== Mapk1ip1l (MAPK-interacting and spindle-stabilizing protein-like) in Rattus norvegicus ==

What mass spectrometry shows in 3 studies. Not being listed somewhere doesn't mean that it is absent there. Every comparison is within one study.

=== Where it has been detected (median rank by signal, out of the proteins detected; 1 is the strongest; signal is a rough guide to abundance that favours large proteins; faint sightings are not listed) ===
lung | no. 3500 of 7600 (2 studies, 2700 to 4200)
kidney | no. 3200 of 5100 (1 study)
testis | no. 3900 of 5600 (1 study)

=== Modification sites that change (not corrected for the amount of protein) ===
S2 phosphorylation (D3ZNX9): hyperosmotic stress vs untreated [differentiated rat L6 myotubes]: 2x higher (n=3)